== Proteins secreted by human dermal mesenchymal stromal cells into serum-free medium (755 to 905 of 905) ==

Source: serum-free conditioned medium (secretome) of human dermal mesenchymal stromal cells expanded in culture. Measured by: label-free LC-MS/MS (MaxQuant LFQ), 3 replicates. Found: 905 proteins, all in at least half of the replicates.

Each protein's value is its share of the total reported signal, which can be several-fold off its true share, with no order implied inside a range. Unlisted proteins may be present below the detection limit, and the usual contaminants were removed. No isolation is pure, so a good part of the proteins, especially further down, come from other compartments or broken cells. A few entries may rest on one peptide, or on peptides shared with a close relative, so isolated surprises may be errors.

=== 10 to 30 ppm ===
gene	protein name
ADAMTSL1	ADAMTS-like protein 1
ANGPT1	Angiopoietin-1
AP2A2	AP-2 complex subunit alpha-2
ASS1	Argininosuccinate synthase
ATP5F1A	ATP synthase F(1) complex subunit alpha, mitochondrial
ATRN	Attractin
B3GNT2	N-acetyllactosaminide beta-1,3-N-acetylglucosaminyltransferase 2
C1RL	Complement C1r subcomponent-like protein
CA12	Carbonic anhydrase 12
CCBE1	Collagen and calcium-binding EGF domain-containing protein 1
CDH13	Cadherin-13
CDV3	Protein CDV3 homolog
COL15A1	Collagen alpha-1(XV) chain
COPE	Coatomer subunit epsilon
COPS7A	COP9 signalosome complex subunit 7a
CREG1	Protein CREG1
CRTAP	Cartilage-associated protein
DDAH1	N(G),N(G)-dimethylarginine dimethylaminohydrolase 1
DIAPH1	Protein diaphanous homolog 1
DNPEP	Aspartyl aminopeptidase
EFTUD2	116 kDa U5 small nuclear ribonucleoprotein component
EIF3D	Eukaryotic translation initiation factor 3 subunit D
EIF5B	Eukaryotic translation initiation factor 5B
EXTL2	Exostosin-like 2
FAH	Fumarylacetoacetase
FLII	Protein flightless-1 homolog
GAA	Lysosomal alpha-glucosidase
GALNT6	Polypeptide N-acetylgalactosaminyltransferase 6
GET3	ATPase GET3
GOLM1	Golgi membrane protein 1
KIF5B	Kinesin-1 heavy chain
KLC1	Kinesin light chain 1
LAMA2	Laminin subunit alpha-2
LMAN2	Vesicular integral-membrane protein VIP36
LMNB2	Lamin-B2
MAMDC2	MAM domain-containing protein 2
MAPK14	Mitogen-activated protein kinase 14
MARCKS	Myristoylated alanine-rich C-kinase substrate
MMP14	Matrix metalloproteinase-14
MTREX	Exosome RNA helicase MTR4
MYOF	Myoferlin
NAGK	N-acetyl-D-glucosamine kinase
NNMT	Nicotinamide N-methyltransferase
NPEPL1	Probable aminopeptidase NPEPL1
NQO1	NAD(P)H dehydrogenase [quinone] 1
NRBP1	Nuclear receptor-binding protein
NUCB2	Nucleobindin-2
PARVA	Alpha-parvin
PDGFC	Platelet-derived growth factor C
PHGDH	D-3-phosphoglycerate dehydrogenase
PLD3	5'-3' exonuclease PLD3
PPP2R2A/PPP2R2D/PPP2R2B	Serine/threonine-protein phosphatase 2A 55 kDa regulatory subunit B alpha isoform
PRELP	Prolargin
PRSS23	Serine protease 23
PSMC3	26S proteasome regulatory subunit 6A
PSMC6	26S proteasome regulatory subunit 10B
PTBP1	Polypyrimidine tract-binding protein 1
PTPA	Serine/threonine-protein phosphatase 2A activator
PTPRG	Receptor-type tyrosine-protein phosphatase gamma
PWP1	Periodic tryptophan protein 1 homolog
PYGL	Glycogen phosphorylase, liver form
RCN3	Reticulocalbin-3
RNASET2	Ribonuclease T2
RO60	RNA-binding protein RO60
SCARB2	Lysosome membrane protein 2
SEPHS1	Selenide, water dikinase 1
SERPINB8	Serpin B8
SIAE	Sialate O-acetylesterase
SIL1	Nucleotide exchange factor SIL1
SLC1A5	Neutral amino acid transporter B(0)
SLC3A2	Amino acid transporter heavy chain SLC3A2
SNED1	Sushi, nidogen and EGF-like domain-containing protein 1
SUPT16H	FACT complex subunit SPT16
TGFB1	Transforming growth factor beta-1 proprotein
TGFBR3	Transforming growth factor beta receptor type 3
TPM1	Tropomyosin alpha-1 chain
TRIM28	Transcription intermediary factor 1-beta
TUBA1A/TUBA3E	Tubulin alpha-1A chain
UGDH	UDP-glucose 6-dehydrogenase
USP39	Ubiquitin carboxyl-terminal hydrolase 39
XPOT	Exportin-T

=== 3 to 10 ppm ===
gene	protein
ADD1	Alpha-adducin
ALAD	Delta-aminolevulinic acid dehydratase
ALDH16A1	Aldehyde dehydrogenase family 16 member A1
AP3D1	AP-3 complex subunit delta-1
APOE	Apolipoprotein E
C11orf54	Ester hydrolase C11orf54
CAT	Catalase
CHI3L2	Chitinase-3-like protein 2
COLEC12	Collectin-12
CPPED1	Serine/threonine-protein phosphatase CPPED1
CTNNA1	Catenin alpha-1
CUL4B/CUL4A	Cullin-4B
CYFIP1	Cytoplasmic FMR1-interacting protein 1
DDAH2	Putative hydrolase DDAH2
DDX42	ATP-dependent RNA helicase DDX42
EHD2	EH domain-containing protein 2
FARP1	FERM, ARHGEF and pleckstrin domain-containing protein 1
FBN2	Fibrillin-2
FERMT2	Fermitin family homolog 2
FHL1	Four and a half LIM domains protein 1
FUBP1	Far upstream element-binding protein 1
GREM1/GREM2	Gremlin-1
HMCN1	Hemicentin-1
HMOX1	Heme oxygenase 1
IQGAP2	Ras GTPase-activating-like protein IQGAP2
KANK2	KN motif and ankyrin repeat domain-containing protein 2
MACF1	Microtubule-actin cross-linking factor 1, isoforms 1/2/3/4/5
MAP1B	Microtubule-associated protein 1B
MFAP5	Microfibrillar-associated protein 5
MYLK	Myosin light chain kinase, smooth muscle
NAP1L4	Nucleosome assembly protein 1-like 4
NARS1	Asparagine--tRNA ligase, cytoplasmic
NEO1	Neogenin
NTNG1	Netrin-G1
NUMA1	Nuclear mitotic apparatus protein 1
OMD	Osteomodulin
PARP1	Poly [ADP-ribose] polymerase 1
PLAU	Urokinase-type plasminogen activator
PML	Protein PML
PSMC4	26S proteasome regulatory subunit 6B
PSMD5	26S proteasome non-ATPase regulatory subunit 5
PTGR1	Prostaglandin reductase 1
RAB11A/RAB11B	Ras-related protein Rab-11A
RAP1GDS1	Rap1 GTPase-GDP dissociation stimulator 1
RECK	Reversion-inducing cysteine-rich protein with Kazal motifs
S100A9	Protein S100-A9
SELENBP1	Methanethiol oxidase
SERPINI1	Neuroserpin
SF1	Splicing factor 1
SGCE	Epsilon-sarcoglycan
SLIT3	Slit homolog 3 protein
SOD1	Superoxide dismutase [Cu-Zn]
TFPI	Tissue factor pathway inhibitor
TGM2	Protein-glutamine gamma-glutamyltransferase 2
TMEM132A	Transmembrane protein 132A
VBP1	Prefoldin subunit 3
VNN1	Pantetheinase
VPS45	Vacuolar protein sorting-associated protein 45

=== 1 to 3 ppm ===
gene	description
AGT	Angiotensinogen
CPNE1	Copine-1
CRYZ	Quinone oxidoreductase
DNM1L	Dynamin-1-like protein
ECPAS	Proteasome adapter and scaffold protein ECM29
INTS3	Integrator complex subunit 3
MYO1C	Unconventional myosin-Ic
NXN	Nucleoredoxin
RARRES1	Retinoic acid receptor responder protein 1
TPR	Nucleoprotein TPR
UPF1	Regulator of nonsense transcripts 1

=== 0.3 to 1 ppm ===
symbol	description
UAP1	UDP-N-acetylhexosamine pyrophosphorylase